# Leucine-rich repeat-containing protein 73 (LRRC73) in Homo sapiens

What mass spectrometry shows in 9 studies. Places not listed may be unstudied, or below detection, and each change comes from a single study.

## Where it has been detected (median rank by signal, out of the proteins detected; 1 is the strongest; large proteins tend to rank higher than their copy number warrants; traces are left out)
* temporal cortex [#2700 of 5300 (1 study)]
* cerebral cortex [#2400 of 3700 (1 study)]
* perirhinal cortex [#3100 of 4900 (1 study)]
* frontal cortex [#3200 of 5100 (2 studies, 2000 to 4400)]
* CA1 region of hippocampus [#3300 of 5300 (1 study)]
* entorhinal cortex [#3200 of 4800 (1 study)]
* hippocampus [#3500 of 5300 (1 study)]
* prefrontal cortex [#4900 of 8500 (1 study)]
* hippocampal graft (Homo sapiens with Mus musculus) [#5300 of 7600 (1 study)]

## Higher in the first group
* cortical organoids (IDMA medium) vs undifferentiated iPSCs, in 10-week cortical organoids differentiated from human induced pluripotent stem cells vs human induced pluripotent stem cells (UCLiOO017-A-1 line): quantified only in IDMA organoid (n=3)
* day 14 of neuronal differentiation vs undifferentiated iPSCs, in human KOLF2.1J iPSCs differentiated into neurons in culture: quantified only in day 14 (n=5)
* day 21 of neuronal differentiation vs undifferentiated iPSCs, in human KOLF2.1J iPSCs differentiated into neurons in culture: quantified only in day 21 (n=5)

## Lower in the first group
* early-onset Alzheimer's disease vs age-matched cognitively unimpaired younger controls, in post-mortem middle temporal lobe grey matter from human donors: 1.7x (n=11)